# 2,6-Diaminopimelic acid

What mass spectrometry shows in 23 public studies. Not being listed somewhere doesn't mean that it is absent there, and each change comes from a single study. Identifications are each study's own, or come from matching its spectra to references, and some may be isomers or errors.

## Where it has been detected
cultured cells (Escherichia coli): 2 studies
feces (Homo sapiens): 2 studies
whole animal (Aphaenogaster picea): 1 study
cultured cells (Bacillus subtilis): 1 study
blood plasma (Bos taurus): 1 study
uterine fluid (Bos taurus): 1 study
whole animal (Caenorhabditis elegans): 1 study
fruit (Eriobotrya japonica): 1 study
cultured cells (Haemophilus influenzae): 1 study
A549 cells (Homo sapiens with Rickettsia parkeri): 1 study
intestinal lumen (Homo sapiens): 1 study
stool (Homo sapiens): 1 study
juvenile (Metacarcinus magister): 1 study
small intestine contents (Mus musculus): 1 study
cecal contents (Mus musculus with Bacteroides thetaiotaomicron with Clostridium sporogenes with Escherichia coli): 1 study
cecal contents (Mus musculus with Bacteroides thetaiotaomicron with Clostridium sporogenes with Escherichia coli with Clostridioides difficile): 1 study
blood plasma (Mus musculus): 1 study
embryonic liver (Mus musculus): 1 study
embryonic cerebrospinal fluid (Mus musculus): 1 study
blood serum (Mus musculus): 1 study
cultured cells (Porphyromonas gingivalis): 1 study
cultured cells (Salmonella enterica subsp. enterica serovar Typhimurium): 1 study
feces (Sus scrofa): 1 study
feces (Sus scrofa with Escherichia coli): 1 study
cultured cells (Vibrio cholerae): 1 study

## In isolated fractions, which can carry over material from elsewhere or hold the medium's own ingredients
cultured cells, culture medium (Escherichia coli): 1 study

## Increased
toxin-deficient C. difficile R20291 infection vs uninfected [cecal contents of gnotobiotic Swiss Webster mice colonized with B. thetaiotaomicron, C. sporogenes and E. coli]: 1.9-fold (n=4)
LPM 20 h vs LPM 4 h [Salmonella Typhimurium ATCC 14028 cells grown in Luria-Bertani medium]: 2.5-fold (n=3)
0.15 mM MnCl2 for 60 min vs untreated, yqgC sodA deletion [Bacillus subtilis CU1065 cells grown in LB]: 2.2-fold (n=3)
cows with metritis vs matched cows without metritis, on the day of metritis diagnosis [uterine fluid of Holstein dairy cows]: 4.2-fold (n=52)

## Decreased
white-fleshed vs orange-fleshed cultivars [fruit flesh of loquat cultivars]: 2.2-fold (n=7)